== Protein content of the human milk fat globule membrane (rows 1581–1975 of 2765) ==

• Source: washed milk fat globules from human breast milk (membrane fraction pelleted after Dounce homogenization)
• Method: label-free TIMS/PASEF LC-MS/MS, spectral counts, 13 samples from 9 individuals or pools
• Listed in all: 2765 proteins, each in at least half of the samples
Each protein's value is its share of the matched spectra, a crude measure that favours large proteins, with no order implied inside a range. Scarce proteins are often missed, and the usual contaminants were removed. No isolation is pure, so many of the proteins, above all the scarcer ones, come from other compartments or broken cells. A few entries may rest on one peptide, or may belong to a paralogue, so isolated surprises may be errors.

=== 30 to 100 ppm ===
• ABHD16A, Phosphatidylserine lipase ABHD16A [O95870]
• ACO2, Aconitate hydratase, mitochondrial [Q99798]
• ACP1, Low molecular weight phosphotyrosine protein phosphatase [P24666]
• ACY1, Aminoacylase-1 [Q03154]
• ADGRG6, Adhesion G-protein coupled receptor G6 [Q86SQ4]
• ADH5, Alcohol dehydrogenase class-3 [P11766]
• ADRB2, Beta-2 adrenergic receptor [P07550]
• AGPAT3, 1-acyl-sn-glycerol-3-phosphate acyltransferase gamma [Q9NRZ7]
• AHSA1, Activator of 90 kDa heat shock protein ATPase homolog 1 [O95433]
• AK4, Adenylate kinase 4, mitochondrial [P27144]
• AKAP13, A-kinase anchor protein 13 [Q12802]
• ALCAM, CD166 antigen [Q13740]
• ALDH6A1, Methylmalonate-semialdehyde/malonate-semialdehyde dehydrogenase [acylating], mitochondrial [Q02252]
• ALG10/ALG10B, Dol-P-Glc:Glc(2)Man(9)GlcNAc(2)-PP-Dol alpha-1,2-glucosyltransferase [Q5BKT4]
• ALG3, Dol-P-Man:Man(5)GlcNAc(2)-PP-Dol alpha-1,3-mannosyltransferase [Q92685]
• ALPL, Alkaline phosphatase, tissue-nonspecific isozyme [P05186]
• AP1S1, AP-1 complex subunit sigma-1A [P61966]
• AP2A1, AP-2 complex subunit alpha-1 [O95782]
• AP3M1, AP-3 complex subunit mu-1 [Q9Y2T2]
• APOA2, Apolipoprotein A-II [P02652]
• APPL1, DCC-interacting protein 13-alpha [Q9UKG1]
• ARFGAP1, ADP-ribosylation factor GTPase-activating protein 1 [Q8N6T3]
• ARHGAP10, Rho GTPase-activating protein 10 [A1A4S6]
• ARHGDIB, Rho GDP-dissociation inhibitor 2 [P52566]
• ARHGEF10L, Rho guanine nucleotide exchange factor 10-like protein [Q9HCE6]
• ARL6, ADP-ribosylation factor-like protein 6 [Q9H0F7]
• ARL8B, ADP-ribosylation factor-like protein 8B [Q9NVJ2]
• ARPC3, Actin-related protein 2/3 complex subunit 3 [O15145]
• ARRDC1, Arrestin domain-containing protein 1 [Q8N5I2]
• ATG2A, Autophagy-related protein 2 homolog A [Q2TAZ0]
• ATIC, Bifunctional purine biosynthesis protein ATIC [P31939]
• ATOX1, Copper transport protein ATOX1 [O00244]
• ATP13A3, Polyamine-transporting ATPase 13A3 [Q9H7F0]
• ATP5MG, ATP synthase F(0) complex subunit g, mitochondrial [O75964]
• ATP5PD, ATP synthase peripheral stalk subunit d, mitochondrial [O75947]
• ATP6AP2, Renin receptor [O75787]
• ATXN10, Ataxin-10 [Q9UBB4]
• BNIP1, Vesicle transport protein SEC20 [Q12981]
• BTF3, Transcription factor BTF3 [P20290]
• C1GALT1, Glycoprotein-N-acetylgalactosamine 3-beta-galactosyltransferase 1 [Q9NS00]
• C1GALT1C1, C1GALT1-specific chaperone 1 [Q96EU7]
• C1QBP, Complement component 1 Q subcomponent-binding protein, mitochondrial [Q07021]
• C6orf120, UPF0669 protein C6orf120 [Q7Z4R8]
• CAB39L, Calcium-binding protein 39-like [Q9H9S4]
• CAMP, Cathelicidin antimicrobial peptide [P49913]
• CASP1, Caspase-1 [P29466]
• CASP4, Caspase-4 [P49662]
• CAST, Calpastatin [P20810]
• CC2D1A, Coiled-coil and C2 domain-containing protein 1A [Q6P1N0]
• CCDC134, Coiled-coil domain-containing protein 134 [Q9H6E4]
• CCNY, Cyclin-Y [Q8ND76]
• CCPG1, Cell cycle progression protein 1 [Q9ULG6]
• CCS, Copper chaperone for superoxide dismutase [O14618]
• CD276, CD276 antigen [Q5ZPR3]
• CD33, Myeloid cell surface antigen CD33 [P20138]
• CD46, Membrane cofactor protein [P15529]
• CD55, Complement decay-accelerating factor [P08174]
• CDS2, Phosphatidate cytidylyltransferase 2 [O95674]
• CEPT1, Choline/ethanolaminephosphotransferase 1 [Q9Y6K0]
• CISD2, CDGSH iron-sulfur domain-containing protein 2 [Q8N5K1]
• CLDN7, Claudin-7 [O95471]
• CMBL, Carboxymethylenebutenolidase homolog [Q96DG6]
• CNIH4, Protein cornichon homolog 4 [Q9P003]
• CNN2, Calponin-2 [Q99439]
• CNOT1, CCR4-NOT transcription complex subunit 1 [A5YKK6]
• COMMD3, COMM domain-containing protein 3 [Q9UBI1]
• CORO1C, Coronin-1C [Q9ULV4]
• COX4I1, Cytochrome c oxidase subunit 4 isoform 1, mitochondrial [P13073]
• CRELD2, Protein disulfide isomerase CRELD2 [Q6UXH1]
• CRK, Adapter molecule crk [P46108]
• CSK, Tyrosine-protein kinase CSK [P41240]
• CSNK2A2, Casein kinase II subunit alpha' [P19784]
• CTDSP2, Carboxy-terminal domain RNA polymerase II polypeptide A small phosphatase 2 [O14595]
• CUL1, Cullin-1 [Q13616]
• CYB561, Transmembrane ascorbate-dependent reductase CYB561 [P49447]
• CYBC1, Cytochrome b-245 chaperone 1 [Q9BQA9]
• CYC1, Cytochrome c1, heme protein, mitochondrial [P08574]
• CYCS, Cytochrome c [P99999]
• CYSTM1, Cysteine-rich and transmembrane domain-containing protein 1 [Q9H1C7]
• DAAM1, Disheveled-associated activator of morphogenesis 1 [Q9Y4D1]
• DBI, Acyl-CoA-binding protein [P07108]
• DBNL, Drebrin-like protein [Q9UJU6]
• DDHD2, Triacylglycerol hydrolase DDHD2 [O94830]
• DDR1, Epithelial discoidin domain-containing receptor 1 [Q08345]
• DDX19A/DDX19B, ATP-dependent RNA helicase DDX19A [Q9NUU7]
• DDX6, Probable ATP-dependent RNA helicase DDX6 [P26196]
• DECR1, 2,4-dienoyl-CoA reductase [(3E)-enoyl-CoA-producing], mitochondrial [Q16698]
• DENR, Density-regulated protein [O43583]
• DERL1, Derlin-1 [Q9BUN8]
• DERL2, Derlin-2 [Q9GZP9]
• DHX29, ATP-dependent RNA helicase DHX29 [Q7Z478]
• DLAT, Dihydrolipoyllysine-residue acetyltransferase component of pyruvate dehydrogenase complex, mitochondrial [P10515]
• DNAJA4, DnaJ homolog subfamily A member 4 [Q8WW22]
• DNAJB1, DnaJ homolog subfamily B member 1 [P25685]
• DNPH1, 5-hydroxymethyl-dUMP N-hydrolase [O43598]
• DUSP22, Dual specificity protein phosphatase 22 [Q9NRW4]
• DUSP23, Dual specificity protein phosphatase 23 [Q9BVJ7]
• DYNLT3, Dynein light chain Tctex-type 3 [P51808]
• ECI2, Enoyl-CoA delta isomerase 2 [O75521]
• EFNB2, Ephrin-B2 [P52799]
• EGF, Pro-epidermal growth factor [P01133]
• EIF2A, Eukaryotic translation initiation factor 2A [Q9BY44]
• EIF3G, Eukaryotic translation initiation factor 3 subunit G [O75821]
• EIF4H, Eukaryotic translation initiation factor 4H [Q15056]
• EIPR1, EARP and GARP complex-interacting protein 1 [Q53HC9]
• ELOB, Elongin-B [Q15370]
• EMC10, ER membrane protein complex subunit 10 [Q5UCC4]
• EMC7, Endoplasmic reticulum membrane protein complex subunit 7 [Q9NPA0]
• EML2, Echinoderm microtubule-associated protein-like 2 [O95834]
• ENOPH1, Enolase-phosphatase E1 [Q9UHY7]
• ENPP4, Bis(5'-adenosyl)-triphosphatase ENPP4 [Q9Y6X5]
• EPHB4, Ephrin type-B receptor 4 [P54760]
• ERG28, Ergosterol biosynthetic protein 28 homolog [Q9UKR5]
• ERMP1, Endoplasmic reticulum metallopeptidase 1 [Q7Z2K6]
• ETFA, Electron transfer flavoprotein subunit alpha, mitochondrial [P13804]
• EVPL, Envoplakin [Q92817]
• FAAH2, Fatty-acid amide hydrolase 2 [Q6GMR7]
• FADD, FAS-associated death domain protein [Q13158]
• FAHD2A, Oxaloacetate tautomerase FAHD2A, mitochondrial [Q96GK7]
• FAM177A1, Protein FAM177A1 [Q8N128]
• FAM241A, Uncharacterized protein FAM241A [Q8N8J7]
• FAM98A, Protein FAM98A [Q8NCA5]
• FKBP15, FK506-binding protein 15 [Q5T1M5]
• FKBP1A, Peptidyl-prolyl cis-trans isomerase FKBP1A [P62942]
• FKBP3, Peptidyl-prolyl cis-trans isomerase FKBP3 [Q00688]
• FLNA, Filamin-A [P21333]
• FNDC3B, Fibronectin type III domain-containing protein 3B [Q53EP0]
• FTL, Ferritin light chain [P02792]
• FXR1, RNA-binding protein FXR1 [P51114]
• G0S2, G0/G1 switch protein 2 [P27469]
• G6PC3, Glucose-6-phosphatase 3 [Q9BUM1]
• GAK, Cyclin-G-associated kinase [O14976]
• GATD3, Glutamine amidotransferase-like class 1 domain-containing protein 3, mitochondrial [P0DPI2]
• GCLC, Glutamate--cysteine ligase catalytic subunit [P48506]
• GCLM, Glutamate--cysteine ligase regulatory subunit [P48507]
• GDI1, Rab GDP dissociation inhibitor alpha [P31150]
• GIT2, ARF GTPase-activating protein GIT2 [Q14161]
• GK5, Glycerol kinase 5 [Q6ZS86]
• GLTP, Glycolipid transfer protein [Q9NZD2]
• GMFB, Glia maturation factor beta [P60983]
• GNE, Bifunctional UDP-N-acetylglucosamine 2-epimerase/N-acetylmannosamine kinase [Q9Y223]
• GNG5, Guanine nucleotide-binding protein G(I)/G(S)/G(O) subunit gamma-5 [P63218]
• GOLT1B, Vesicle transport protein GOT1B [Q9Y3E0]
• GORASP2, Golgi reassembly-stacking protein 2 [Q9H8Y8]
• GOSR1, Golgi SNAP receptor complex member 1 [O95249]
• GPR155, Lysosomal cholesterol signaling protein [Q7Z3F1]
• GPR180, Integral membrane protein GPR180 [Q86V85]
• GPRC5B, G-protein coupled receptor family C group 5 member B [Q9NZH0]
• GPRC5C, G-protein coupled receptor family C group 5 member C [Q9NQ84]
• GPX1, Glutathione peroxidase 1 [P07203]
• GRB2, Growth factor receptor-bound protein 2 [P62993]
• GRN, Progranulin [P28799]
• GSTM3, Glutathione S-transferase Mu 3 [P21266]
• GSTO1, Glutathione S-transferase omega-1 [P78417]
• GTPBP1, GTP-binding protein 1 [O00178]
• GYG1, Glycogenin-1 [P46976]
• H2AZ1/H2AZ2, Histone H2A.Z [P0C0S5]
• H3-3A, Histone H3.3 [P84243]
• HACD2, Very-long-chain (3R)-3-hydroxyacyl-CoA dehydratase 2 [Q6Y1H2]
• HDAC6, Protein deacetylase HDAC6 [Q9UBN7]
• HDHD2, Haloacid dehalogenase-like hydrolase domain-containing protein 2 [Q9H0R4]
• HK1, Hexokinase-1 [P19367]
• HLA-DPA1, HLA class II histocompatibility antigen, DP alpha 1 chain [P20036]
• HLA-DPB1, HLA class II histocompatibility antigen, DP beta 1 chain [P04440]
• HMGCS1, Hydroxymethylglutaryl-CoA synthase, cytoplasmic [Q01581]
• HNRNPA1, Heterogeneous nuclear ribonucleoprotein A1 [P09651]
• HP, Haptoglobin [P00738]
• HPN, Serine protease hepsin [P05981]
• HPRT1, Hypoxanthine-guanine phosphoribosyltransferase [P00492]
• HSD11B2, 11-beta-hydroxysteroid dehydrogenase type 2 [P80365]
• HSPA13, Heat shock 70 kDa protein 13 [P48723]
• HSPE1, 10 kDa heat shock protein, mitochondrial [P61604]
• HSPH1, Heat shock protein 105 kDa [Q92598]
• ILK, Scaffold protein ILK [Q13418]
• IMMT, MICOS complex subunit MIC60 [Q16891]
• IST1, IST1 homolog [P53990]
• ITGA2, Integrin alpha-2 [P17301]
• JAK1, Tyrosine-protein kinase JAK1 [P23458]
• JOSD2, Josephin-2 [Q8TAC2]
• JUP, Junction plakoglobin [P14923]
• KDSR, 3-ketodihydrosphingosine reductase [Q06136]
• KRTCAP2, Dolichyl-diphosphooligosaccharide--protein glycosyltransferase subunit KCP2 [Q8N6L1]
• LACTB2, Endoribonuclease LACTB2 [Q53H82]
• LCP1, Plastin-2 [P13796]
• LEMD2, LEM domain-containing protein 2 [Q8NC56]
• LGALS1, Galectin-1 [P09382]
• LGALS3, Galectin-3 [P17931]
• LMAN2L, VIP36-like protein [Q9H0V9]
• LMBRD1, Lysosomal cobalamin transport escort protein LMBD1 [Q9NUN5]
• LMNA, Prelamin-A/C [P02545]
• LONP2, Lon protease homolog 2, peroxisomal [Q86WA8]
• LRG1, Leucine-rich alpha-2-glycoprotein [P02750]
• LRRFIP1, Leucine-rich repeat flightless-interacting protein 1 [Q32MZ4]
• LSR, Lipolysis-stimulated lipoprotein receptor [Q86X29]
• LYNX1, Ly-6/neurotoxin-like protein 1 [P0DP58]
• LYPLAL1, Lysophospholipase-like protein 1 [Q5VWZ2]
• MACROH2A1, Core histone macro-H2A.1 [O75367]
• MAGED2, Melanoma-associated antigen D2 [Q9UNF1]
• MAP2K3, Dual specificity mitogen-activated protein kinase kinase 3 [P46734]
• MAP4K5, Mitogen-activated protein kinase kinase kinase kinase 5 [Q9Y4K4]
• MCAM, Cell surface glycoprotein MUC18 [P43121]
• MFSD10, Major facilitator superfamily domain-containing protein 10 [Q14728]
• MINDY1, Ubiquitin carboxyl-terminal hydrolase MINDY-1 [Q8N5J2]
• MINPP1, Multiple inositol polyphosphate phosphatase 1 [Q9UNW1]
• MLST8, Target of rapamycin complex subunit LST8 [Q9BVC4]
• MMGT1, ER membrane protein complex subunit 5 [Q8N4V1]
• MPI, Mannose-6-phosphate isomerase [P34949]
• MTPN, Myotrophin [P58546]
• MYDGF, Myeloid-derived growth factor [Q969H8]
• MYH10, Myosin-10 [P35580]
• NAXD, ATP-dependent (S)-NAD(P)H-hydrate dehydratase [Q8IW45]
• NDST1, Bifunctional heparan sulfate N-deacetylase/N-sulfotransferase 1 [P52848]
• NDUFA11, NADH dehydrogenase [ubiquinone] 1 alpha subcomplex subunit 11 [Q86Y39]
• NDUFA12, NADH dehydrogenase [ubiquinone] 1 alpha subcomplex subunit 12 [Q9UI09]
• NDUFA5, NADH dehydrogenase [ubiquinone] 1 alpha subcomplex subunit 5 [Q16718]
• NDUFA8, NADH dehydrogenase [ubiquinone] 1 alpha subcomplex subunit 8 [P51970]
• NDUFS2, NADH dehydrogenase [ubiquinone] iron-sulfur protein 2, mitochondrial [O75306]
• NDUFS8, NADH dehydrogenase [ubiquinone] iron-sulfur protein 8, mitochondrial [O00217]
• NDUFV1, NADH dehydrogenase [ubiquinone] flavoprotein 1, mitochondrial [P49821]
• NEDD8, Ubiquitin-like protein NEDD8 [Q15843]
• NIPAL2, NIPA-like protein 2 [Q9H841]
• NME3, Nucleoside diphosphate kinase 3 [Q13232]
• NOSTRIN, Nostrin [Q8IVI9]
• NPLOC4, Nuclear protein localization protein 4 homolog [Q8TAT6]
• NR2C2AP, Nuclear receptor 2C2-associated protein [Q86WQ0]
• NSFL1C, NSFL1 cofactor p47 [Q9UNZ2]
• NT5C2, Cytosolic purine 5'-nucleotidase [P49902]
• NUBP2, Cytosolic Fe-S cluster assembly factor NUBP2 [Q9Y5Y2]
• NUDT19, Acyl-coenzyme A diphosphatase NUDT19 [A8MXV4]
• OAS1, 2'-5'-oligoadenylate synthase 1 [P00973]
• OAT, Ornithine aminotransferase, mitochondrial [P04181]
• ORMDL3, ORM1-like protein 3 [Q8N138]
• OSTC, Oligosaccharyltransferase complex subunit OSTC [Q9NRP0]
• P0DOX2, Immunoglobulin alpha-2 heavy chain
• PAIP1, Polyadenylate-binding protein-interacting protein 1 [Q9H074]
• PAK4, Serine/threonine-protein kinase PAK 4 [O96013]
• PARP4, Protein mono-ADP-ribosyltransferase PARP4 [Q9UKK3]
• PCYT2, Ethanolamine-phosphate cytidylyltransferase [Q99447]
• PDHA1, Pyruvate dehydrogenase E1 component subunit alpha, somatic form, mitochondrial [P08559]
• PDHB, Pyruvate dehydrogenase E1 component subunit beta, mitochondrial [P11177]
• PDXDC1, Pyridoxal-dependent decarboxylase domain-containing protein 1 [Q6P996]
• PEX11G, Peroxisomal membrane protein 11C [Q96HA9]
• PEX26, Peroxisome assembly protein 26 [Q7Z412]
• PEX3, Peroxisomal biogenesis factor 3 [P56589]
• PGM3, Phosphoacetylglucosamine mutase [O95394]
• PICALM, Phosphatidylinositol-binding clathrin assembly protein [Q13492]
• PIGT, GPI-anchor transamidase component PIGT [Q969N2]
• PIN1, Peptidyl-prolyl cis-trans isomerase NIMA-interacting 1 [Q13526]
• PISD, Phosphatidylserine decarboxylase proenzyme, mitochondrial [Q9UG56]
• PITHD1, PITH domain-containing protein 1 [Q9GZP4]
• PKN2, Serine/threonine-protein kinase N2 [Q16513]
• PLA2G4A, Cytosolic phospholipase A2 [P47712]
• PLEKHF1, Pleckstrin homology domain-containing family F member 1 [Q96S99]
• PLXNA1, Plexin-A1 [Q9UIW2]
• PLXNB3, Plexin-B3 [Q9ULL4]
• POFUT1, GDP-fucose protein O-fucosyltransferase 1 [Q9H488]
• POGLUT3, Protein O-glucosyltransferase 3 [Q7Z4H8]
• PPIL3, Peptidyl-prolyl cis-trans isomerase-like 3 [Q9H2H8]
• PPP2R2A, Serine/threonine-protein phosphatase 2A 55 kDa regulatory subunit B alpha isoform [P63151]
• PPP2R5C, Serine/threonine-protein phosphatase 2A 56 kDa regulatory subunit gamma isoform [Q13362]
• PRKAA2/PRKAA1, 5'-AMP-activated protein kinase catalytic subunit alpha-2 [P54646]
• PRKAB1, 5'-AMP-activated protein kinase subunit beta-1 [Q9Y478]
• PRKAR2B, cAMP-dependent protein kinase type II-beta regulatory subunit [P31323]
• PRMT5, Protein arginine N-methyltransferase 5 [O14744]
• PROM1, Prominin-1 [O43490]
• PRPS1, Ribose-phosphate pyrophosphokinase 1 [P60891]
• PSMA1, Proteasome subunit alpha type-1 [P25786]
• PSMB7, Proteasome subunit beta type-7 [Q99436]
• PSMD8, 26S proteasome non-ATPase regulatory subunit 8 [P48556]
• PSMD9, 26S proteasome non-ATPase regulatory subunit 9 [O00233]
• PTGR2, Prostaglandin reductase 2 [Q8N8N7]
• PTP4A3, Protein tyrosine phosphatase type IVA 3 [O75365]
• PTPN1, Tyrosine-protein phosphatase non-receptor type 1 [P18031]
• PURB, Transcriptional regulator protein Pur-beta [Q96QR8]
• QPCTL, Glutaminyl-peptide cyclotransferase-like protein [Q9NXS2]
• RAB11FIP1, Rab11 family-interacting protein 1 [Q6WKZ4]
• RAB11FIP5, Rab11 family-interacting protein 5 [Q9BXF6]
• RAB12, Ras-related protein Rab-12 [Q6IQ22]
• RAB24, Ras-related protein Rab-24 [Q969Q5]
• RAB2B, Ras-related protein Rab-2B [Q8WUD1]
• RAB3B, Ras-related protein Rab-3B [P20337]
• RAB4B, Ras-related protein Rab-4B [P61018]
• RAB7B, Ras-related protein Rab-7b [Q96AH8]
• RANBP1, Ran-specific GTPase-activating protein [P43487]
• RAP1GDS1, Rap1 GTPase-GDP dissociation stimulator 1 [P52306]
• RBX1, E3 ubiquitin-protein ligase RBX1 [P62877]
• REEP6, Receptor expression-enhancing protein 6 [Q96HR9]
• RGL2, Ral guanine nucleotide dissociation stimulator-like 2 [O15211]
• RHOD, Rho-related GTP-binding protein RhoD [O00212]
• RIPK1, Receptor-interacting serine/threonine-protein kinase 1 [Q13546]
• RNASE4, Ribonuclease 4 [P34096]
• RNF128, E3 ubiquitin-protein ligase RNF128 [Q8TEB7]
• RNF170, E3 ubiquitin-protein ligase RNF170 [Q96K19]
• RPL11, Large ribosomal subunit protein uL5 [P62913]
• RPL13, Large ribosomal subunit protein eL13 [P26373]
• RPL18, Large ribosomal subunit protein eL18 [Q07020]
• RPL24, Large ribosomal subunit protein eL24 [P83731]
• RPL31, Large ribosomal subunit protein eL31 [P62899]
• RPL36, Large ribosomal subunit protein eL36 [Q9Y3U8]
• RPS25, Small ribosomal subunit protein eS25 [P62851]
• RPS28, Small ribosomal subunit protein eS28 [P62857]
• S100A10, Protein S100-A10 [P60903]
• S100A11, Protein S100-A11 [P31949]
• S100A13, Protein S100-A13 [Q99584]
• S100A8, Protein S100-A8 [P05109]
• SCAMP2, Secretory carrier-associated membrane protein 2 [O15127]
• SCRN2, Secernin-2 [Q96FV2]
• SDHB, Succinate dehydrogenase [ubiquinone] iron-sulfur subunit, mitochondrial [P21912]
• SDSL, Serine dehydratase-like [Q96GA7]
• SEC23IP, SEC23-interacting protein [Q9Y6Y8]
• SEC24A, Protein transport protein Sec24A [O95486]
• SEC24B, Protein transport protein Sec24B [O95487]
• SEC61G, Protein transport protein Sec61 subunit gamma [P60059]
• SELENOI, Ethanolaminephosphotransferase 1 [Q9C0D9]
• SELENOT, Thioredoxin reductase-like selenoprotein T [P62341]
• SERINC3, Serine incorporator 3 [Q13530]
• SERPINA5, Plasma serine protease inhibitor [P05154]
• SFXN1, Sideroflexin-1 [Q9H9B4]
• SKP1, S-phase kinase-associated protein 1 [P63208]
• SLC12A2, Solute carrier family 12 member 2 [P55011]
• SLC1A4, Neutral amino acid transporter A [P43007]
• SLC25A17, Peroxisomal membrane protein PMP34 [O43808]
• SLC25A4, ADP/ATP translocase 1 [P12235]
• SLC27A2, Long-chain fatty acid transport protein 2 [O14975]
• SLC29A1, Equilibrative nucleoside transporter 1 [Q99808]
• SLC35D1, Nucleotide sugar transporter SLC35D1 [Q9NTN3]
• SLC39A9, Zinc transporter ZIP9 [Q9NUM3]
• SLC7A1, High affinity cationic amino acid transporter 1 [P30825]
• SMS, Spermine synthase [P52788]
• SNX12, Sorting nexin-12 [Q9UMY4]
• SNX17, Sorting nexin-17 [Q15036]
• SNX18, Sorting nexin-18 [Q96RF0]
• SOSTDC1, Sclerostin domain-containing protein 1 [Q6X4U4]
• SPRYD4, SPRY domain-containing protein 4 [Q8WW59]
• ST14, Suppressor of tumorigenicity 14 protein [Q9Y5Y6]
• STOML1, Stomatin-like protein 1 [Q9UBI4]
• STON2, Stonin-2 [Q8WXE9]
• STX17, Syntaxin-17 [P56962]
• SUCLG1, Succinate--CoA ligase [ADP/GDP-forming] subunit alpha, mitochondrial [P53597]
• SUCLG2, Succinate--CoA ligase [GDP-forming] subunit beta, mitochondrial [Q96I99]
• SUGT1, Protein SGT1 homolog [Q9Y2Z0]
• TAPT1, Transmembrane anterior posterior transformation protein 1 homolog [Q6NXT6]
• TCAF2, TRPM8 channel-associated factor 2 [A6NFQ2]
• TES, Testin [Q9UGI8]
• TFG, Protein TFG [Q92734]
• TFRC, Transferrin receptor protein 1 [P02786]
• TGFBR2, TGF-beta receptor type-2 [P37173]
• TIA1, Cytotoxic granule associated RNA binding protein TIA1 [P31483]
• TIAL1, Nucleolysin TIAR [Q01085]
• TIRAP, Toll/interleukin-1 receptor domain-containing adapter protein [P58753]
• TM9SF3, Transmembrane 9 superfamily member 3 [Q9HD45]
• TMCO4, Transmembrane and coiled-coil domain-containing protein 4 [Q5TGY1]
• TMEM165, Putative divalent cation/proton antiporter TMEM165 [Q9HC07]
• TMEM30B, Cell cycle control protein 50B [Q3MIR4]
• TMEM87A, Transmembrane protein 87A [Q8NBN3]
• TMEM87B, Transmembrane protein 87B [Q96K49]
• TMSB4X, Thymosin beta-4 [P62328]
• TMX4, Thioredoxin-related transmembrane protein 4 [Q9H1E5]
• TNFRSF11B, Tumor necrosis factor receptor superfamily member 11B [O00300]
• TNFRSF1A, Tumor necrosis factor receptor superfamily member 1A [P19438]
• TNPO1, Transportin-1 [Q92973]
• TOM1L1, TOM1-like protein 1 [O75674]
• TPBG, Trophoblast glycoprotein [Q13641]
• TPD52L1, Tumor protein D53 [Q16890]
• TPMT, Thiopurine S-methyltransferase [P51580]
• TPP1, Tripeptidyl-peptidase 1 [O14773]
• TPP2, Tripeptidyl-peptidase 2 [P29144]
• TRADD, Tumor necrosis factor receptor type 1-associated DEATH domain protein [Q15628]
• TRAPPC3, Trafficking protein particle complex subunit 3 [O43617]
• TSPAN14, Tetraspanin-14 [Q8NG11]
• TSPAN4, Tetraspanin-4 [O14817]
• TSPAN6, Tetraspanin-6 [O43657]
• TST, Thiosulfate sulfurtransferase [Q16762]
• UAP1/UAP1L1, UDP-N-acetylhexosamine pyrophosphorylase [Q16222]
• UBAP2L, Ubiquitin-associated protein 2-like [Q14157]
• UBE2D3, Ubiquitin-conjugating enzyme E2 D3 [P61077]
• UBE2K, Ubiquitin-conjugating enzyme E2 K [P61086]
• UBE2L6, Ubiquitin/ISG15-conjugating enzyme E2 L6 [O14933]
• UBE2V1, Ubiquitin-conjugating enzyme E2 variant 1 [Q13404]
• UCHL3, Ubiquitin carboxyl-terminal hydrolase isozyme L3 [P15374]
• UQCRFS1, Cytochrome b-c1 complex subunit Rieske, mitochondrial [P47985]
• USP33, Ubiquitin carboxyl-terminal hydrolase 33 [Q8TEY7]
• VAC14, Protein VAC14 homolog [Q08AM6]
• VKORC1, Vitamin K epoxide reductase complex subunit 1 [Q9BQB6]
• VKORC1L1, Vitamin K epoxide reductase complex subunit 1-like protein 1 [Q8N0U8]
• VPS36, Vacuolar protein-sorting-associated protein 36 [Q86VN1]
• VTCN1, V-set domain-containing T-cell activation inhibitor 1 [Q7Z7D3]
• VWA1, von Willebrand factor A domain-containing protein 1 [Q6PCB0]
• WASHC5, WASH complex subunit 5 [Q12768]
• WDR91, WD repeat-containing protein 91 [A4D1P6]
• XPO1, Exportin-1 [O14980]
• ZDHHC2, Palmitoyltransferase ZDHHC2 [Q9UIJ5]
• ZDHHC9, Palmitoyltransferase ZDHHC9 [Q9Y397]
• ZFYVE21, Zinc finger FYVE domain-containing protein 21 [Q9BQ24]
• ZG16B, Pancreatic adenocarcinoma up-regulated factor [Q96DA0]